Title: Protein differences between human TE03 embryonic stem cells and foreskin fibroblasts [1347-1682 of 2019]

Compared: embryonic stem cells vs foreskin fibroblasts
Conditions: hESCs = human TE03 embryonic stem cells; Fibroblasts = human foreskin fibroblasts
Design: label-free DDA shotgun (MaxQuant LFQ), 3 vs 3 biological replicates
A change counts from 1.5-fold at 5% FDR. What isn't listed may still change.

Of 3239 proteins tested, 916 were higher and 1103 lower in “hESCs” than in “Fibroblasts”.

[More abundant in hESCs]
Inosine-5'-monophosphate dehydrogenase 2 (IMPDH2): 2.2x, 3/3 agree
Calcyclin-binding protein (CACYBP): 2.2x, 3/3 agree
SRA stem-loop-interacting RNA-binding protein, mitochondrial (SLIRP): 2.2x, 3/3 agree
Cleavage stimulation factor subunit 1 (CSTF1): 2.2x, 3/3 agree
Serine/arginine-rich splicing factor 7 (SRSF7): 2.1x, 3/3 agree
Transformer-2 protein homolog beta (TRA2B): 2.1x, 3/3 agree
Proteasome activator complex subunit 3 (PSME3): 2.1x, 3/3 agree
ATP-dependent DNA/RNA helicase DHX36 (DHX36): 2.1x, 3/3 agree
Delta(3,5)-Delta(2,4)-dienoyl-CoA isomerase, mitochondrial (ECH1): 2.1x, 3/3 agree
Heterogeneous nuclear ribonucleoprotein K (HNRNPK): 2.1x, 3/3 agree
Ubiquitin-like domain-containing CTD phosphatase 1 (UBLCP1): 2.1x, 3/3 agree
Protein SGT1 homolog (SUGT1): 2.1x, 3/3 agree
Serine/arginine-rich splicing factor 5 (SRSF5): 2.1x, 3/3 agree
Phosphoribosylformylglycinamidine synthase (PFAS): 2.1x, 3/3 agree
U6 snRNA-associated Sm-like protein LSm3 (LSM3): 2.1x, 3/3 agree
Nuclear transcription factor Y subunit gamma (NFYC): 2.1x, 3/3 agree
Cleavage and polyadenylation specificity factor subunit 5 (NUDT21): 2.1x, 3/3 agree
Acylamino-acid-releasing enzyme (APEH): 2.1x, 3/3 agree
Eukaryotic initiation factor 4A-II (EIF4A2): 2.1x, 3/3 agree
ATP-dependent RNA helicase DDX42 (DDX42): 2.1x, 3/3 agree
Splicing factor 3B subunit 1 (SF3B1): 2.1x, 3/3 agree
Interleukin enhancer-binding factor 2 (ILF2): 2.1x, 3/3 agree
Dihydropyrimidinase-related protein 3 (DPYSL3): 2.1x, 3/3 agree
Protein DEK (DEK): 2.1x, 3/3 agree
Polyglutamine-binding protein 1 (PQBP1): 2.1x, 3/3 agree
Serine/arginine-rich splicing factor 6 (SRSF6): 2.1x, 3/3 agree
Ankyrin repeat and KH domain-containing protein 1 (ANKHD1/ANKRD17): 2.1x, 3/3 agree
Costars family protein ABRACL (ABRACL): 2.1x, 3/3 agree
Eukaryotic translation initiation factor 1A, X-chromosomal (EIF1AX/EIF1AY): 2.1x, 3/3 agree
Macrophage migration inhibitory factor (MIF): 2.1x, 3/3 agree
Catenin alpha-2 (CTNNA2): 2.1x, 3/3 agree
Pirin (PIR): 2.1x, 3/3 agree
H/ACA ribonucleoprotein complex subunit 1 (GAR1): 2.1x, 3/3 agree
Trifunctional purine biosynthetic protein adenosine-3 (GART): 2.1x, 3/3 agree
Nucleophosmin (NPM1): 2.1x, 3/3 agree
UBX domain-containing protein 7 (UBXN7): 2.1x, 3/3 agree
Splicing factor 3B subunit 2 (SF3B2): 2.1x, 3/3 agree
Probable ATP-dependent RNA helicase DDX5 (DDX5): 2.1x, 3/3 agree
PHD finger-like domain-containing protein 5A (PHF5A): 2.1x, 3/3 agree
Heterogeneous nuclear ribonucleoproteins A2/B1 (HNRNPA2B1): 2.1x, 3/3 agree
Alpha-ketoglutarate-dependent dioxygenase FTO (FTO): 2.1x, 3/3 agree
Delta(14)-sterol reductase LBR (LBR): 2.1x, 3/3 agree
Ribonuclease P protein subunit p40 (RPP40): 2.1x, 2/2 agree
Deoxyribonuclease TATDN1 (TATDN1): 2x, 2/2 agree
Nucleolar protein 58 (NOP58): 2x, 3/3 agree
Adenylosuccinate lyase (ADSL): 2x, 3/3 agree
Protein PRRC2C (PRRC2C): 2x, 3/3 agree
High mobility group protein B1 (HMGB1/HMGB1P1): 2x, 3/3 agree
Spliceosome RNA helicase DDX39B (DDX39B): 2x, 3/3 agree
Tubulin-specific chaperone A (TBCA): 2x, 3/3 agree
KH domain-containing, RNA-binding, signal transduction-associated protein 1 (KHDRBS1): 2x, 3/3 agree
H/ACA ribonucleoprotein complex subunit DKC1 (DKC1): 2x, 3/3 agree
X-ray repair cross-complementing protein 5 (XRCC5): 2x, 3/3 agree
Deoxynucleoside triphosphate triphosphohydrolase SAMHD1 (SAMHD1): 2x, 3/3 agree
Far upstream element-binding protein 2 (KHSRP): 2x, 3/3 agree
Exosome complex exonuclease RRP44 (DIS3): 2x, 3/3 agree
Leucine--tRNA ligase, cytoplasmic (LARS1): 2x, 3/3 agree
Splicing factor 3A subunit 3 (SF3A3): 2x, 3/3 agree
Tubulin-specific chaperone E (TBCE): 2x, 3/3 agree
Importin-9 (IPO9): 2x, 3/3 agree
Acyl-protein thioesterase 2 (LYPLA2): 2x, 3/3 agree
rRNA 2'-O-methyltransferase fibrillarin (FBL): 2x, 3/3 agree
Nucleoporin Nup43 (NUP43): 2x, 3/3 agree
Actin-like protein 6A (ACTL6A): 2x, 3/3 agree
Alpha-aminoadipic semialdehyde dehydrogenase (ALDH7A1): 2x, 3/3 agree
Nuclear pore complex protein Nup160 (NUP160): 2x, 3/3 agree
Histone deacetylase complex subunit SAP18 (SAP18): 2x, 3/3 agree
U6 snRNA-associated Sm-like protein LSm8 (LSM8): 2x, 3/3 agree
Fructose-bisphosphate aldolase C (ALDOC): 2x, 3/3 agree
Splicing factor U2AF 35 kDa subunit (U2AF1/U2AF1L4): 2x, 3/3 agree
Nucleolar transcription factor 1 (UBTF): 2x, 3/3 agree
Tubulin-specific chaperone D (TBCD): 2x, 3/3 agree
Chromatin target of PRMT1 protein (CHTOP): 2x, 3/3 agree
Sorbitol dehydrogenase (SORD): 2x, 3/3 agree
L-lactate dehydrogenase B chain (LDHB): 2x, 3/3 agree
Amino acid transporter heavy chain SLC3A2 (SLC3A2): 2x, 3/3 agree
Multifunctional protein CAD (CAD): 2x, 3/3 agree
U6 snRNA-associated Sm-like protein LSm4 (LSM4): 2x, 3/3 agree
Splicing factor U2AF 65 kDa subunit (U2AF2): 1.9x, 3/3 agree
Endothelial differentiation-related factor 1 (EDF1): 1.9x, 3/3 agree
Bifunctional purine biosynthesis protein ATIC (ATIC): 1.9x, 3/3 agree
RNA-binding protein 39 (RBM39): 1.9x, 3/3 agree
Ubiquitin carboxyl-terminal hydrolase isozyme L5 (UCHL5): 1.9x, 3/3 agree
Transcription factor BTF3 homolog 4 (BTF3L4): 1.9x, 3/3 agree
Transketolase (TKT): 1.9x, 3/3 agree
Transportin-3 (TNPO3): 1.9x, 3/3 agree
Lupus La protein (SSB): 1.9x, 3/3 agree
Probable ATP-dependent RNA helicase DDX17 (DDX17): 1.9x, 3/3 agree
Apoptosis inhibitor 5 (API5): 1.9x, 3/3 agree
Coatomer subunit gamma-2 (COPG2): 1.9x, 3/3 agree
Serine/arginine-rich splicing factor 1 (SRSF1): 1.9x, 3/3 agree
Glutamate-rich WD repeat-containing protein 1 (GRWD1): 1.9x, 3/3 agree
Stathmin (STMN1): 1.9x, 3/3 agree
Heat shock protein HSP 90-alpha (HSP90AA1): 1.9x, 3/3 agree
ATP-dependent RNA helicase A (DHX9): 1.9x, 3/3 agree
THO complex subunit 2 (THOC2): 1.9x, 3/3 agree
Peptidyl-prolyl cis-trans isomerase FKBP8 (FKBP8): 1.9x, 3/3 agree
Nuclear pore glycoprotein p62 (NUP62): 1.9x, 3/3 agree
Leukotriene A-4 hydrolase (LTA4H): 1.9x, 3/3 agree
Protein LSM12 (LSM12): 1.9x, 3/3 agree
Heterogeneous nuclear ribonucleoprotein D0 (HNRNPD): 1.9x, 3/3 agree
Interleukin enhancer-binding factor 3 (ILF3): 1.9x, 3/3 agree
Golgi SNAP receptor complex member 1 (GOSR1): 1.9x, 3/3 agree
Ribosome biogenesis regulatory protein homolog (RRS1): 1.9x, 3/3 agree
Small nuclear ribonucleoprotein F (SNRPF): 1.9x, 3/3 agree
Enoyl-CoA delta isomerase 1, mitochondrial (ECI1): 1.9x, 3/3 agree
Heat shock protein 75 kDa, mitochondrial (TRAP1): 1.9x, 3/3 agree
Non-POU domain-containing octamer-binding protein (NONO): 1.9x, 3/3 agree
BolA-like protein 2 (BOLA2): 1.9x, 3/3 agree
Transaldolase (TALDO1): 1.9x, 3/3 agree
Nucleoprotein TPR (TPR): 1.9x, 3/3 agree
A-kinase anchor protein 8 (AKAP8): 1.9x, 3/3 agree

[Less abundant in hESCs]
Macrophage-capping protein (CAPG): 2.5x, 3/3 agree
Long-chain-fatty-acid--CoA ligase 4 (ACSL4): 2.5x, 3/3 agree
Septin-9 (SEPTIN9): 2.5x, 3/3 agree
Actin-related protein 2 (ACTR2): 2.5x, 3/3 agree
Vigilin (HDLBP): 2.5x, 3/3 agree
Twinfilin-2 (TWF2): 2.5x, 3/3 agree
Annexin A7 (ANXA7): 2.5x, 3/3 agree
Rho-associated protein kinase 1 (ROCK1): 2.5x, 3/3 agree
Ribosome maturation protein SBDS (SBDS): 2.5x, 3/3 agree
Mitogen-activated protein kinase 1 (MAPK1): 2.5x, 3/3 agree
Peptidyl-prolyl cis-trans isomerase C (PPIC): 2.5x, 3/3 agree
Vesicle transport protein GOT1B (GOLT1B): 2.5x, 3/3 agree
Apoptosis-associated speck-like protein containing a CARD (PYCARD): 2.5x, 3/3 agree
Transmembrane emp24 domain-containing protein 10 (TMED10): 2.5x, 3/3 agree
NADH dehydrogenase [ubiquinone] 1 alpha subcomplex subunit 10, mitochondrial (NDUFA10): 2.4x, 3/3 agree
Cytochrome c oxidase subunit 6C (COX6C): 2.4x, 3/3 agree
Torsin-1A-interacting protein 1 (TOR1AIP1): 2.4x, 3/3 agree
Adenylyl cyclase-associated protein 1 (CAP1): 2.4x, 3/3 agree
Small COPII coat GTPase SAR1B (SAR1B): 2.4x, 2/2 agree
Radixin (RDX): 2.4x, 3/3 agree
Hepatocyte growth factor-regulated tyrosine kinase substrate (HGS): 2.4x, 3/3 agree
Ras-related protein Rab-8A (RAB8A): 2.4x, 3/3 agree
Septin-7 (SEPTIN7): 2.4x, 3/3 agree
Vacuolar protein sorting-associated protein 51 homolog (VPS51): 2.4x, 2/2 agree
Calreticulin (CALR): 2.4x, 3/3 agree
Xaa-Pro dipeptidase (PEPD): 2.4x, 3/3 agree
Core histone macro-H2A.1 (MACROH2A1): 2.4x, 3/3 agree
Vacuolar protein sorting-associated protein 28 homolog (VPS28): 2.4x, 3/3 agree
Microtubule-associated protein 4 (MAP4): 2.4x, 3/3 agree
Tumor susceptibility gene 101 protein (TSG101): 2.4x, 3/3 agree
Signal transducer and activator of transcription 1-alpha/beta (STAT1): 2.4x, 3/3 agree
Torsin-1B (TOR1B): 2.4x, 3/3 agree
Ubiquitin-fold modifier 1 (UFM1): 2.4x, 3/3 agree
Peflin (PEF1): 2.4x, 3/3 agree
Acyl-CoA-binding protein (DBI): 2.4x, 3/3 agree
von Willebrand factor A domain-containing protein 5A (VWA5A): 2.4x, 2/2 agree
Retrotransposon Gag-like protein 8C (RTL8C/RTL8B): 2.4x, 2/2 agree
Copine-3 (CPNE3): 2.4x, 3/3 agree
Septin-2 (SEPTIN2): 2.4x, 3/3 agree
WD repeat-containing protein 1 (WDR1): 2.4x, 3/3 agree
Guanine nucleotide-binding protein G(I)/G(S)/G(T) subunit beta-2 (GNB2): 2.4x, 3/3 agree
NADH dehydrogenase [ubiquinone] iron-sulfur protein 5 (NDUFS5): 2.4x, 3/3 agree
Alpha-centractin (ACTR1A): 2.4x, 3/3 agree
Dynactin subunit 2 (DCTN2): 2.4x, 3/3 agree
Echinoderm microtubule-associated protein-like 2 (EML2): 2.4x, 3/3 agree
Phosphatidylinositol-binding clathrin assembly protein (PICALM): 2.4x, 3/3 agree
Uveal autoantigen with coiled-coil domains and ankyrin repeats (UACA): 2.4x, 2/2 agree
Nestin (NES): 2.4x, 3/3 agree
Myosin regulatory light chain 12A (MYL12A/MYL12B): 2.4x, 3/3 agree
Vinculin (VCL): 2.3x, 3/3 agree
Lysosomal Pro-X carboxypeptidase (PRCP): 2.3x, 3/3 agree
2',3'-cyclic-nucleotide 3'-phosphodiesterase (CNP): 2.3x, 3/3 agree
Glycogen phosphorylase, brain form (PYGB): 2.3x, 3/3 agree
Flotillin-1 (FLOT1): 2.3x, 3/3 agree
Platelet-activating factor acetylhydrolase IB subunit beta (PAFAH1B1): 2.3x, 3/3 agree
Thioredoxin (TXN): 2.3x, 3/3 agree
Protein transport protein Sec61 subunit alpha isoform 1 (SEC61A1/SEC61A2): 2.3x, 3/3 agree
Focadhesin (FOCAD): 2.3x, 3/3 agree
Nicastrin (NCSTN): 2.3x, 3/3 agree
Alpha-actinin-4 (ACTN4): 2.3x, 3/3 agree
Succinate dehydrogenase [ubiquinone] iron-sulfur subunit, mitochondrial (SDHB): 2.3x, 3/3 agree
Protein tyrosine phosphatase type IVA 2 (PTP4A2/PTP4A1): 2.3x, 3/3 agree
Transforming protein RhoA (RHOA): 2.3x, 3/3 agree
E3 ubiquitin/ISG15 ligase TRIM25 (TRIM25): 2.3x, 3/3 agree
Heat shock 70 kDa protein 1B (HSPA1B/HSPA1A): 2.3x, 3/3 agree
Ras-related protein Rab-7a (RAB7A): 2.3x, 3/3 agree
Fumarylacetoacetase (FAH): 2.3x, 3/3 agree
Integral membrane protein 2B (ITM2B): 2.3x, 2/2 agree
Isocitrate dehydrogenase [NAD] subunit alpha, mitochondrial (IDH3A): 2.2x, 3/3 agree
Guanine nucleotide-binding protein G(s) subunit alpha isoforms short (GNAS): 2.2x, 3/3 agree
Carbonyl reductase [NADPH] 1 (CBR1): 2.2x, 3/3 agree
Argininosuccinate synthase (ASS1): 2.2x, 3/3 agree
V-type proton ATPase subunit C 1 (ATP6V1C1): 2.2x, 3/3 agree
Glutamate--cysteine ligase regulatory subunit (GCLM): 2.2x, 3/3 agree
NADH dehydrogenase [ubiquinone] 1 beta subcomplex subunit 9 (NDUFB9): 2.2x, 3/3 agree
Nucleoredoxin (NXN): 2.2x, 3/3 agree
Thiol S-methyltransferase TMT1A (TMT1A): 2.2x, 3/3 agree
Cytochrome c oxidase subunit 6B1 (COX6B1): 2.2x, 3/3 agree
Thioredoxin domain-containing protein 17 (TXNDC17): 2.2x, 3/3 agree
Protein XRP2 (RP2): 2.2x, 3/3 agree
Pyridoxal kinase (PDXK): 2.2x, 3/3 agree
Dehydrogenase/reductase SDR family member 7 (DHRS7): 2.2x, 3/3 agree
Glycogen synthase kinase-3 beta (GSK3B): 2.2x, 3/3 agree
E3 UFM1-protein ligase 1 (UFL1): 2.2x, 3/3 agree
Regulator of G-protein signaling 10 (RGS10): 2.2x, 2/2 agree
Ras suppressor protein 1 (RSU1): 2.2x, 3/3 agree
NADH dehydrogenase [ubiquinone] 1 alpha subcomplex subunit 9, mitochondrial (NDUFA9): 2.2x, 3/3 agree
Vacuolar protein sorting-associated protein 29 (VPS29): 2.2x, 3/3 agree
Guanine nucleotide-binding protein G(q) subunit alpha (GNAQ): 2.2x, 3/3 agree
Histone acetyltransferase KAT7 (KAT7): 2.2x, 3/3 agree
Chaperone Ric-8A (RIC8A): 2.2x, 3/3 agree
Drebrin-like protein (DBNL): 2.1x, 3/3 agree
AP-2 complex subunit alpha-1 (AP2A1): 2.1x, 3/3 agree
Vesicular integral-membrane protein VIP36 (LMAN2): 2.1x, 3/3 agree
Mitochondrial proton/calcium exchanger protein (LETM1): 2.1x, 3/3 agree
Translocon-associated protein subunit delta (SSR4): 2.1x, 3/3 agree
Thymosin beta-10 (TMSB10): 2.1x, 3/3 agree
Phosphatidylinositol 4-kinase alpha (PI4KA): 2.1x, 3/3 agree
7-dehydrocholesterol reductase (DHCR7): 2.1x, 3/3 agree
Serine/threonine-protein kinase 38 (STK38): 2.1x, 2/2 agree
Brain acid soluble protein 1 (BASP1): 2.1x, 3/3 agree
Non-selective voltage-gated ion channel VDAC3 (VDAC3): 2.1x, 3/3 agree
Saccharopine dehydrogenase-like oxidoreductase (SCCPDH): 2.1x, 3/3 agree
Alpha-adducin (ADD1): 2.1x, 3/3 agree
Serine beta-lactamase-like protein LACTB, mitochondrial (LACTB): 2.1x, 2/2 agree
Major facilitator superfamily domain-containing protein 10 (MFSD10): 2.1x, 3/3 agree
Mitochondrial 2-oxoglutarate/malate carrier protein (SLC25A11): 2.1x, 3/3 agree
Adapter SH3BGRL (SH3BGRL): 2.1x, 3/3 agree
Copper transport protein ATOX1 (ATOX1): 2.1x, 3/3 agree
Alpha-taxilin (TXLNA): 2.1x, 3/3 agree
RNA-binding motif, single-stranded-interacting protein 1 (RBMS1): 2.1x, 3/3 agree
Endoplasmic reticulum lectin 1 (ERLEC1): 2.1x, 3/3 agree

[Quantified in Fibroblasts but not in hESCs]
Dipeptidyl peptidase 9 (DPP9): 3/3 replicates
Interferon-induced protein with tetratricopeptide repeats 5 (IFIT5): 3/3 replicates
Ribosomal protein S6 kinase alpha-3 (RPS6KA3): 3/3 replicates
Serine racemase (SRR): 3/3 replicates
PX domain-containing protein kinase-like protein (PXK): 3/3 replicates
Cytochrome c oxidase assembly protein COX20, mitochondrial (COX20): 3/3 replicates
E3 ubiquitin-protein ligase TRIM47 (TRIM47): 3/3 replicates
Alpha-(1,6)-fucosyltransferase (FUT8): 3/3 replicates
Carboxypeptidase Q (CPQ): 3/3 replicates
COMM domain-containing protein 2 (COMMD2): 3/3 replicates
Sepiapterin reductase (SPR): 3/3 replicates
Serine protease HTRA2, mitochondrial (HTRA2): 3/3 replicates
Integrin beta-3 (ITGB3): 3/3 replicates
EH domain-containing protein 4 (EHD4): 3/3 replicates
Nexilin (NEXN): 3/3 replicates
Vacuolar protein sorting-associated protein 41 homolog (VPS41): 3/3 replicates
Inactive glycosyltransferase 25 family member 3 (CERCAM): 3/3 replicates
Collagen alpha-1(III) chain (COL3A1): 3/3 replicates
Peroxisomal membrane protein PEX14 (PEX14): 3/3 replicates
Migration and invasion enhancer 1 (MIEN1): 3/3 replicates
Zinc finger FYVE domain-containing protein 21 (ZFYVE21): 3/3 replicates
Charged multivesicular body protein 2a (CHMP2A): 3/3 replicates
SHC-transforming protein 1 (SHC1): 3/3 replicates
Atlastin-1 (ATL1): 3/3 replicates
Cyclin-dependent kinase inhibitor 2A (CDKN2A): 3/3 replicates
Calcium uptake protein 2, mitochondrial (MICU2): 3/3 replicates
Active breakpoint cluster region-related protein (ABR): 3/3 replicates
Serine/threonine-protein kinase tousled-like 2 (TLK2): 3/3 replicates
Syntaxin-binding protein 1 (STXBP1): 3/3 replicates
Mitochondrial chaperone BCS1 (BCS1L): 3/3 replicates
E3 ubiquitin-protein ligase RNF13 (RNF13): 3/3 replicates
Cold-inducible RNA-binding protein (CIRBP): 3/3 replicates
Vacuolar protein sorting-associated protein 33A (VPS33A): 3/3 replicates
Roquin-2 (RC3H2/RC3H1): 3/3 replicates
Exocyst complex component 8 (EXOC8): 3/3 replicates
DISP complex protein LRCH3 (LRCH3): 3/3 replicates
Tetraspanin-4 (TSPAN4): 3/3 replicates
U8 snoRNA-decapping enzyme (NUDT16): 3/3 replicates
Solute carrier family 12 member 4 (SLC12A4/SLC12A6): 3/3 replicates
ATP-binding cassette sub-family F member 2 (ABCF2): 3/3 replicates
Maspardin (SPG21): 3/3 replicates
Pseudouridine-5'-phosphatase (PUDP): 3/3 replicates
Adipocyte enhancer-binding protein 1 (AEBP1): 3/3 replicates
Rho-related GTP-binding protein RhoJ (RHOJ): 3/3 replicates
Endoplasmic reticulum mannosyl-oligosaccharide 1,2-alpha-mannosidase (MAN1B1): 3/3 replicates
Protein Wnt-5b (WNT5B): 3/3 replicates
Sorting nexin-8 (SNX8): 3/3 replicates
Biogenesis of lysosome-related organelles complex 1 subunit 2 (BLOC1S2): 3/3 replicates
Zinc finger CCCH domain-containing protein 6 (ZC3H6): 3/3 replicates
DENN domain-containing protein 10 (DENND10/DENND10P1): 3/3 replicates
Protein mono-ADP-ribosyltransferase PARP14 (PARP14): 3/3 replicates
Tetratricopeptide repeat protein 39C (TTC39C): 3/3 replicates
Caspase-1 (CASP1): 3/3 replicates
Stromal cell-derived factor 2-like protein 1 (SDF2L1): 3/3 replicates
DCC-interacting protein 13-beta (APPL2): 3/3 replicates
Maestro heat-like repeat-containing protein family member 1 (MROH1): 3/3 replicates
Ferrochelatase, mitochondrial (FECH): 3/3 replicates
H(+)/Cl(-) exchange transporter 3 (CLCN3): 3/3 replicates
ATP-dependent RNA helicase DDX3Y (DDX3Y): 3/3 replicates
Calcium/calmodulin-dependent protein kinase type 1 (CAMK1/CAMK1D): 3/3 replicates
Pyroglutamyl-peptidase 1 (PGPEP1): 3/3 replicates
Serine/threonine-protein kinase TBK1 (TBK1): 3/3 replicates
Trimethyllysine dioxygenase, mitochondrial (TMLHE): 3/3 replicates
Iron-sulfur cluster assembly enzyme ISCU (ISCU): 3/3 replicates
Conserved oligomeric Golgi complex subunit 7 (COG7): 3/3 replicates
Trans-3-hydroxy-L-proline dehydratase (L3HYPDH): 3/3 replicates
DNA damage-binding protein 2 (DDB2): 3/3 replicates
Phosphatidylinositol 5-phosphate 4-kinase type-2 beta (PIP4K2B): 3/3 replicates
Mannosyl-oligosaccharide 1,2-alpha-mannosidase IA (MAN1A1): 3/3 replicates
Coiled-coil and C2 domain-containing protein 1B (CC2D1B): 3/3 replicates
Tyrosine-protein kinase transmembrane receptor ROR2 (ROR2): 3/3 replicates
Protein Hook homolog 3 (HOOK3): 3/3 replicates
Protein O-glucosyltransferase 1 (POGLUT1): 3/3 replicates
Serine palmitoyltransferase 2 (SPTLC2): 3/3 replicates
BRISC complex subunit Abraxas 2 (ABRAXAS2): 3/3 replicates
NADP-dependent malic enzyme, mitochondrial (ME3): 3/3 replicates
TBC1 domain family member 2B (TBC1D2B): 3/3 replicates
Endonuclease domain-containing 1 protein (ENDOD1): 3/3 replicates
Prostaglandin reductase 3 (PTGR3): 3/3 replicates
F-actin-uncapping protein LRRC16A (CARMIL1): 3/3 replicates
Lysophosphatidylcholine acyltransferase 2 (LPCAT2): 3/3 replicates
Phosphatidate cytidylyltransferase, mitochondrial (TAMM41): 3/3 replicates
Sacsin (SACS): 3/3 replicates
TBC1 domain family member 17 (TBC1D17): 3/3 replicates
Inner nuclear membrane protein Man1 (LEMD3): 3/3 replicates
Phosphofurin acidic cluster sorting protein 1 (PACS1): 3/3 replicates
G1/S-specific cyclin-D1 (CCND1): 3/3 replicates
DENN domain-containing protein 4C (DENND4C): 3/3 replicates
NADH dehydrogenase [ubiquinone] 1 beta subcomplex subunit 1 (NDUFB1): 3/3 replicates
Rho GTPase-activating protein 18 (ARHGAP18): 3/3 replicates
Ectopic P granules protein 5 homolog (EPG5): 3/3 replicates
Huntingtin (HTT): 3/3 replicates
Ubiquitin-protein ligase E3C (UBE3C): 3/3 replicates
ATP-binding cassette sub-family C member 4 (ABCC4): 3/3 replicates
Apolipoprotein L2 (APOL2): 3/3 replicates
Alpha-1,3-mannosyl-glycoprotein 2-beta-N-acetylglucosaminyltransferase (MGAT1): 3/3 replicates
Testis-expressed protein 264 (TEX264): 3/3 replicates
Coagulation factor X (F10): 3/3 replicates
Dehydrogenase/reductase SDR family member 7B (DHRS7B): 3/3 replicates
Arylsulfatase B (ARSB): 3/3 replicates
Gasdermin-D (GSDMD): 3/3 replicates
TRPM8 channel-associated factor 1 (TCAF1): 3/3 replicates
Small glutamine-rich tetratricopeptide repeat-containing protein beta (SGTB): 3/3 replicates
Laminin subunit alpha-4 (LAMA4): 3/3 replicates
SPRY domain-containing protein 7 (SPRYD7): 3/3 replicates
Inhibitor of nuclear factor kappa-B kinase subunit beta (IKBKB): 3/3 replicates
Regulatory-associated protein of mTOR (RPTOR): 3/3 replicates
Protein phosphatase 1 regulatory subunit 21 (PPP1R21): 3/3 replicates
F-BAR domain only protein 2 (FCHO2): 3/3 replicates
Dolichol kinase (DOLK): 3/3 replicates
Nicotinamide/nicotinic acid mononucleotide adenylyltransferase 1 (NMNAT1): 3/3 replicates
5'-3' exoribonuclease 1 (XRN1): 3/3 replicates